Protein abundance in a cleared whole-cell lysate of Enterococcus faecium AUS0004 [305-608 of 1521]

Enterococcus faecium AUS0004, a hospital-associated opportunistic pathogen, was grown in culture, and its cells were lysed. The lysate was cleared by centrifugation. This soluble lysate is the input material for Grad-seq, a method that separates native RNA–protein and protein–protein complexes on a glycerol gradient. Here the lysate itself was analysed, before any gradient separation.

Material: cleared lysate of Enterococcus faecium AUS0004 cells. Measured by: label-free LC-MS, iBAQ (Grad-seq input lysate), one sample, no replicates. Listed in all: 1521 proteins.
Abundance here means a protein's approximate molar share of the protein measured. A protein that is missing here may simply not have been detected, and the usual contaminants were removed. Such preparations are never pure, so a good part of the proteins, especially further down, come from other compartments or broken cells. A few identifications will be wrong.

aroC – chorismate synthase  0.051%
guaC – guanosine 5-monophosphate oxidoreductase  0.051%
EFAU004_01932 – hypothetical protein  0.051%
EFAU004_00777 – glucose-6-phosphate 1-dehydrogenase  0.051%
def – peptide deformylase  0.05%
secA – preprotein translocase, SecA subunit  0.05%
EFAU004_01393 – dTDP-4-dehydrorhamnose 3,5-epimerase  0.05%
obg – Obg family GTPase CgtA  0.05%
deoB – phosphopentomutase  0.049%
EFAU004_00963 – Orotidine 5-phosphate decarboxylase  0.049%
EFAU004_00902 – ATP-dependent Zn protease  0.049%
EFAU004_00864 – hypothetical protein  0.048%
secY – preprotein translocase subunit SecY  0.048%
EFAU004_02264 – membrane protein  0.048%
EFAU004_00874 – alkyl hydroperoxide reductase, F subunit  0.048%
hslU – ATP-dependent protease HslVU, ATPase subunit  0.048%
pdhA – pyruvate dehydrogenase E1 component, alpha subunit  0.047%
EFAU004_02856 – hypothetical protein  0.047%
rimP – ribosome maturation protein RimP  0.047%
EFAU004_01934 – D-alanyl-D-alanine carboxypeptidase  0.047%
EFAU004_00984 – DEAD-box ATP dependent DNA helicase  0.047%
EFAU004_00904 – hypothetical protein  0.046%
arcA – arginine deiminase  0.045%
EFAU004_02497 – oxidoreductase, aldo/keto reductase family protein  0.045%
nox – NADH oxidase  0.045%
cutC – copper homeostasis protein CutC  0.045%
EFAU004_01172 – CoA-binding domain protein  0.045%
EFAU004_00778 – iron dependent repressor, DNA binding domain protein  0.044%
EFAU004_01286 – DNA-binding response regulator  0.044%
codY – GTP-sensing transcriptional pleiotropic repressor CodY  0.044%
fmt – Methionyl-tRNA formyltransferase  0.044%
thrS – threonyl-tRNA synthetase  0.044%
EFAU004_01006 – cysteine synthase A  0.044%
fabZ1 – (3R)-hydroxymyristoyl-[acyl carrier protein]  0.044%
EFAU004_00993 – putative methylase  0.043%
gmk – Guanylate kinase  0.043%
EFAU004_02314 – CobB/CobQ-like glutamine amidotransferase domain protein  0.043%
EFAU004_01401 – flavodoxin  0.043%
ileS – isoleucyl-tRNA synthetase  0.043%
EFAU004_01324 – 3-oxoacyl-(acyl carrier protein) synthase III  0.043%
EFAU004_01369 – DegT/DnrJ/EryC1/StrS aminotransferase  0.042%
glyS – Glycyl-tRNA synthetase beta subunit  0.042%
EFAU004_00961 – HD domain protein  0.042%
nusB – transcription antitermination factor NusB  0.042%
atpC – ATP synthase F1, epsilon subunit  0.041%
EFAU004_p3004 – hypothetical protein  0.041%
spxA – transcriptional regulator Spx  0.041%
EFAU004_00285 – 2-dehydropantoate 2-reductase  0.041%
EFAU004_00691 – transcriptional regulator, MerR family  0.04%
der – ribosome-associated GTPase EngA  0.04%
gyrB – DNA gyrase subunit B, GyrB  0.04%
EFAU004_00666 – NAD dependent epimerase/dehydratase family protein  0.04%
EFAU004_02020 – hypothetical protein  0.04%
prfA – peptide chain release factor 1  0.04%
purA – adenylosuccinate synthetase  0.04%
pheS – Phenylalanyl-tRNA synthetase alpha chain  0.04%
EFAU004_01562 – hypothetical protein  0.04%
EFAU004_01892 – choloylglycine hydrolase family protein  0.04%
EFAU004_01372 – N-acetylneuraminate synthase  0.039%
proB – Glutamate 5-kinase  0.039%
proA – Gamma-glutamyl phosphate reductase  0.039%
EFAU004_00539 – hypothetical protein  0.039%
EFAU004_01979 – lipopolysaccharide biosynthesis protein  0.039%
sufD – FeS assembly protein SufD  0.039%
EFAU004_00892 – lysis protein  0.039%
EFAU004_01676 – bifunctional disulfide isomerase/thiol-disulfide oxidase  0.039%
EFAU004_01552 – MaoC like domain protein  0.038%
rimM – 16S rRNA processing protein RimM  0.038%
EFAU004_02242 – metallo-beta-lactamase domain protein  0.038%
pepS – aminopeptidase PepS  0.038%
EFAU004_01092 – dihydrolipoamide S-succinyltransferase  0.037%
EFAU004_02619 – Serine/threonine phosphatase  0.037%
murA2 – UDP-N-acetylglucosamine 1-carboxyvinyltransferase  0.037%
EFAU004_p1016 – hypothetical protein  0.037%
EFAU004_02864 – r3H domain protein  0.036%
valS – valyl-tRNA synthetase  0.036%
EFAU004_02427 – EDD domain protein, DegV family  0.036%
sufB – FeS assembly protein SufB  0.036%
folD – tetrahydrofolate dehydrogenase/cyclohydrolase, NAD(P)-binding domain protein  0.036%
EFAU004_01174 – aldose 1-epimerase  0.036%
EFAU004_00608 – deoxynucleoside kinase  0.036%
EFAU004_p1062 – plasmid-partitioning protein  0.036%
gdh – glucose 1-dehydrogenase, Gdh  0.036%
phoU – phosphate transport system regulatory protein PhoU  0.036%
nfo – endonuclease IV  0.036%
era – GTP-binding protein Era  0.035%
EFAU004_01325 – transcriptional regulator, MarR family  0.035%
EFAU004_00721 – anaerobic ribonucleoside triphosphate reductase  0.035%
EFAU004_01689 – Aspartate racemase  0.035%
EFAU004_01690 – carbamoyl phosphate synthase-like protein  0.035%
trpS – Tryptophanyl-tRNA synthetase II  0.035%
EFAU004_00798 – hypothetical protein  0.035%
EFAU004_00912 – EDD domain protein, DegV family  0.035%
EFAU004_01550 – DNA polymerase I  0.034%
phnA – putative alkylphosphonate utilization operon protein PhnA  0.034%
rny – 2,3-cyclic-nucleotide 2-phosphodiesterase  0.034%
EFAU004_p1042 – single-strand binding protein  0.034%
prmA – 50S ribosomal protein L11 methyltransferase  0.034%
EFAU004_00616 – nucleoside diphosphate kinase  0.034%
EFAU004_02837 – hypothetical protein  0.034%
EFAU004_01024 – peptidyl-prolyl cis-trans isomerase, cyclophilin-type  0.034%
EFAU004_01878 – signal recognition particle protein  0.034%
EFAU004_01239 – acetyl-CoA acetyltransferase/hydroxymethylglutaryl-CoA reductase, degradative  0.034%
EFAU004_01784 – NADP-specific glutamate dehydrogenase  0.034%
EFAU004_02003 – thioredoxin reductase  0.034%
EFAU004_01353 – HesB-like domain protein  0.034%
cmk – cytidylate kinase  0.034%
EFAU004_01063 – N-(5phosphoribosyl)anthranilate isomerase family protein  0.033%
EFAU004_00502 – peroxiredoxin, Ohr family protein  0.033%
EFAU004_02569 – UDP-N-acetylmuramoylalanyl-D-glutamate--L-lysine ligase  0.033%
yufO – ABC transporter ATP-binding protein  0.032%
hslO – chaperonin HslO  0.032%
EFAU004_02353 – Nicotinate phosphoribosyltransferase  0.032%
ysxC – ribosome biogenesis GTP-binding protein YsxC  0.032%
ezrA – septation ring formation regulator EzrA  0.032%
EFAU004_00773 – hypothetical protein  0.032%
EFAU004_02511 – adenine-specific methyltransferase  0.032%
EFAU004_00086 – purine nucleoside phosphorylase  0.031%
EFAU004_01198 – hypothetical protein  0.031%
fabZ2 – (3R)-hydroxymyristoyl-[acyl carrier protein]  0.031%
EFAU004_00781 – oxidoreductase family, NAD-binding Rossmann fold protein  0.031%
serS2 – Seryl-tRNA synthetase  0.031%
EFAU004_00628 – 2-dehydropantoate 2-reductase  0.031%
ntpK – V-type ATP synthase subunit K  0.03%
pyrDB – Dihydroorotate dehydrogenase 1B  0.03%
pheT – Phenylalanyl-tRNA synthetase beta chain  0.03%
nrdI – putative flavoprotein NrdI  0.03%
murB – UDP-N-acetylenolpyruvoylglucosamine reductase  0.03%
EFAU004_00217 – UDP-N-acetylmuramoyl-tripeptide--D-alanyl-D-alanine ligase  0.03%
EFAU004_02503 – hypothetical protein  0.03%
EFAU004_02270 – hydrolase, TatD family  0.03%
EFAU004_01139 – N-acetylglucosamine-6-phosphate deacetylase  0.03%
glyQ – Glycyl-tRNA synthetase alpha subunit  0.03%
EFAU004_00852 – hypothetical protein  0.03%
EFAU004_02323 – mannose-6-phosphate isomerase, class I  0.03%
rnjA – Ribonuclease J 1  0.03%
EFAU004_02460 – transcriptional regulator  0.029%
EFAU004_02128 – hypothetical protein  0.029%
glnQ – ABC transporter, ATP-binding protein  0.029%
EFAU004_00823 – CRISPR associated protein Cas2  0.029%
EFAU004_00301 – acetyltransferase, GNAT family  0.029%
yqeH – ribosome biogenesis GTPase YqeH  0.029%
EFAU004_02612 – oligoendopeptidase, PepF/M3 family  0.029%
EFAU004_01328 – 2-hydroxy-3-oxopropionate reductase  0.029%
EFAU004_01965 – cytidylyltransferase  0.029%
EFAU004_00162 – glycerol uptake facilitator protein  0.029%
EFAU004_02244 – Ribonuclease J 2  0.029%
gyrA – DNA gyrase, A subunit, GyrA  0.028%
EFAU004_00085 – purine nucleoside phosphorylase  0.028%
EFAU004_01643 – hypothetical protein  0.028%
EFAU004_01346 – transcriptional regulator  0.028%
mnmA – tRNA-specific 2-thiouridylase MnmA  0.028%
EFAU004_02070 – inosine-uridine preferring nucleoside hydrolase  0.028%
clpE – UvrB/UvrC protein/AAA ATPase  0.028%
EFAU004_p1063 – hypothetical protein  0.028%
EFAU004_00549 – glycosyl transferase, group 2 family protein  0.028%
EFAU004_02026 – PspC domain protein  0.027%
EFAU004_02649 – acetyltransferase, GNAT family  0.027%
EFAU004_02410 – hypothetical protein  0.027%
EFAU004_00143 – bifunctional glutamate--cysteine ligase/glutathione synthetase  0.027%
EFAU004_00191 – amino acid ABC transporter ATP-binding protein  0.027%
EFAU004_01926 – aspartate aminotransferase  0.027%
EFAU004_02094 – V-type ATP synthase subunit B  0.027%
EFAU004_00652 – Phosphate acetyltransferase  0.027%
atpG – ATP synthase F1, gamma subunit  0.027%
EFAU004_00556 – glycine cleavage H-protein  0.027%
thyA – thymidylate synthase  0.027%
ftsE – cell division ATP-binding protein FtsE  0.026%
acyP – acylphosphatase  0.026%
murD – UDP-N-acetylmuramoylalanine--D-glutamate ligase  0.026%
smpB – SsrA-binding protein  0.026%
EFAU004_02645 – hypothetical protein  0.026%
EFAU004_01061 – metal-sulfur cluster biosynthetic enzyme  0.025%
EFAU004_00709 – Putative virion core protein  0.025%
EFAU004_01215 – C4-dicarboxylate anaerobic carrier  0.025%
EFAU004_00860 – 1-deoxy-D-xylulose-5-phosphate synthase  0.025%
EFAU004_02110 – cell division protein ZapA  0.025%
EFAU004_01964 – hypothetical protein  0.025%
EFAU004_02527 – 3-5 exoribonuclease yhaM  0.025%
EFAU004_p3002 – hypothetical protein  0.025%
uppS – undecaprenyl diphosphate synthase  0.024%
EFAU004_02478 – adenylate cyclase  0.024%
EFAU004_00281 – Serine protease do-like htrA  0.024%
EFAU004_01547 – hypothetical protein  0.024%
EFAU004_00022 – DegV family protein  0.024%
EFAU004_00731 – metallo-beta-lactamase domain protein  0.024%
EFAU004_00141 – HAD superfamily hydrolase  0.024%
EFAU004_02072 – succinyl-diaminopimelate desuccinylase  0.024%
EFAU004_01556 – RNA binding protein S1  0.024%
EFAU004_02105 – ABC transporter, ATP-binding protein  0.023%
EFAU004_02313 – Mur ligase middle domain protein  0.023%
rsmA – Ribosomal RNA small subunit methyltransferase A  0.023%
tmk – thymidylate kinase  0.023%
EFAU004_00278 – thioredoxin  0.023%
clpB – ATP-dependent chaperone protein ClpB  0.022%
EFAU004_01469 – hypothetical protein  0.022%
ntpA – V-type ATP synthase subunit A  0.022%
EFAU004_02001 – transcriptional regulator, ArsR family  0.022%
EFAU004_00126 – tRNA pseudouridine synthase A  0.022%
EFAU004_00725 – D-alanine--poly(phosphoribitol) ligase subunit 1  0.022%
prfB – peptide chain release factor 2  0.022%
EFAU004_02214 – Aminopeptidase C  0.022%
EFAU004_01645 – hypothetical protein  0.022%
EFAU004_00754 – exodeoxyribonuclease VII, small subunit  0.022%
metW – methionine biosynthesis protein MetW  0.022%
nagB – Glucosamine-6-phosphate deaminase  0.022%
EFAU004_00670 – quinone oxidoreductase, YhdH/YhfP family  0.022%
EFAU004_00529 – 5-bromo-4-chloroindolyl phosphate hydrolysis protein  0.022%
EFAU004_01560 – glyoxalase family protein  0.022%
EFAU004_02248 – beta-aspartyl peptidase  0.022%
EFAU004_02083 – hypothetical protein  0.022%
EFAU004_00587 – diacylglycerol kinase catalytic subunit  0.022%
EFAU004_01981 – hypothetical protein  0.022%
EFAU004_01688 – ATP-binding protein  0.022%
EFAU004_00648 – acetyltransferase, GNAT family  0.021%
EFAU004_00631 – phosphoglycerate mutase family protein  0.021%
EFAU004_00239 – aldehyde-alcohol dehydrogenase  0.021%
EFAU004_01635 – Cro/CI family transcriptional regulator  0.021%
EFAU004_01046 – nitroreductase family protein  0.021%
EFAU004_02325 – glyoxalase family protein  0.021%
EFAU004_01366 – N-acylneuraminate cytidylyltransferase  0.021%
EFAU004_01670 – hypothetical protein  0.021%
lexA – LexA repressor  0.021%
EFAU004_01018 – hypothetical protein  0.021%
EFAU004_00088 – resolvase family site-specific recombinase  0.021%
EFAU004_02165 – Holliday junction resolvase-like protein  0.021%
EFAU004_02217 – hypothetical protein  0.02%
EFAU004_02354 – hypothetical protein  0.02%
EFAU004_00853 – hypothetical protein  0.02%
mob – plasmid recombination enzyme Mob  0.02%
EFAU004_01729 – arginine repressor protein  0.02%
mgsA – methylglyoxal synthase  0.02%
EFAU004_01275 – helix-turn-helix protein  0.02%
EFAU004_02223 – aminotransferase, class II  0.02%
EFAU004_02650 – veg family protein  0.02%
EFAU004_01650 – 23S rRNA (uracil-5-)-methyltransferase  0.02%
EFAU004_02618 – serine/threonine-protein kinase  0.02%
EFAU004_00374 – DJ-1/PfpI family protein  0.02%
dnaJ – chaperone protein DnaJ  0.02%
EFAU004_00461 – glutathione peroxidase  0.02%
EFAU004_01339 – acetyltransferase, GNAT family  0.02%
EFAU004_01016 – oxidoreductase, short chain dehydrogenase/reductase family protein  0.019%
EFAU004_01169 – formate acetyltransferase  0.019%
EFAU004_00468 – dihydrodipicolinate synthase  0.019%
EFAU004_00185 – phosphotyrosine protein phosphatase  0.019%
EFAU004_01310 – HD domain-containing protein  0.019%
aspS – aspartyl-tRNA synthetase  0.019%
EFAU004_00079 – cytidine deaminase  0.019%
EFAU004_02252 – UTP--glucose-1-phosphate uridylyltransferase 2  0.019%
metQ – putative D-methionine-binding lipoprotein MetQ  0.019%
EFAU004_01542 – SAM-dependent methyltransferase family protein  0.019%
EFAU004_02201 – HAD-superfamily hydrolase, subfamily IA, variant 3  0.019%
EFAU004_02332 – PTS system, glucitol/sorbitol-specific IIA component  0.019%
EFAU004_01365 – NAD-dependent epimerase/dehydratase  0.019%
EFAU004_02846 – Glutathione reductase  0.018%
EFAU004_01744 – UDP-glucose 4-epimerase  0.018%
EFAU004_00550 – methylated-DNA-protein-cysteine S-methyltransferase  0.018%
EFAU004_01795 – HAD superfamily hydrolase  0.018%
atpH – ATP synthase F1, delta subunit  0.018%
EFAU004_01787 – 3-dehydroquinate dehydratase  0.018%
EFAU004_01084 – pyruvate carboxylase  0.018%
EFAU004_01179 – glucose inhibited division protein  0.018%
arcC – Carbamate kinase  0.018%
EFAU004_01941 – putative OxaA-like protein  0.018%
EFAU004_01475 – hypothetical protein  0.018%
EFAU004_01129 – oxidoreductase family, NAD-binding Rossmann fold protein  0.018%
EFAU004_02037 – efflux ABC transporter, permease protein  0.018%
EFAU004_01906 – hypothetical protein  0.018%
lepA – GTP-binding protein LepA  0.018%
EFAU004_02490 – acyltransferase  0.018%
pdhD – Dihydrolipoyl dehydrogenase  0.018%
EFAU004_02022 – Glycerol-3-phosphate dehydrogenase  0.018%
EFAU004_00279 – universal stress family protein  0.018%
EFAU004_02428 – hypothetical protein  0.018%
trmD – tRNA (guanine-N1)-methyltransferase  0.018%
EFAU004_01371 – UDP-N-acetylglucosamine 2-epimerase  0.018%
EFAU004_01367 – oxidoreductase  0.018%
tgt – queuine tRNA-ribosyltransferase  0.018%
EFAU004_02098 – V-type ATPase subunit E  0.017%
EFAU004_01618 – Zeta toxin  0.017%
EFAU004_01534 – Nucleoside 2-deoxyribosyltransferase  0.017%
EFAU004_01368 – oxidoreductase  0.017%
EFAU004_01030 – phosphodiesterase, MJ0936 family  0.017%
hisS – histidyl-tRNA synthetase  0.017%
EFAU004_02646 – peptidase M16 inactive domain protein  0.017%
EFAU004_00373 – oxidoreductase, FAD/FMN-binding protein  0.017%
EFAU004_00276 – small secreted protein  0.017%
yaaA – S4 domain protein, YaaA  0.017%
cysS – cysteinyl-tRNA synthetase  0.017%
EFAU004_01526 – alpha crystallin family heat shock protein  0.017%
EFAU004_02647 – Peptidase M16 inactive domain protein  0.017%
dnaA – chromosomal replication initiation protein, DnaA  0.017%
EFAU004_00259 – diphosphomevalonate decarboxylase  0.017%
EFAU004_00208 – HAD superfamily hydrolase  0.016%
EFAU004_02653 – trmH family tRNA/rRNA methyltransferase  0.016%
EFAU004_02471 – RNA methyltransferase, TrmH family, group 2  0.016%
EFAU004_02849 – negative regulator of genetic competence ClpC/MecB  0.016%
thiI – thiamine biosynthesis protein ThiI  0.016%
prfC – peptide chain release factor 3  0.016%
EFAU004_02610 – hypothetical protein  0.016%
alaT – aminotransferase AlaT  0.016%
rsgA – Putative ribosome biogenesis GTPase RsgA  0.016%
EFAU004_00178 – maf protein  0.016%
EFAU004_00220 – Alanine racemase  0.016%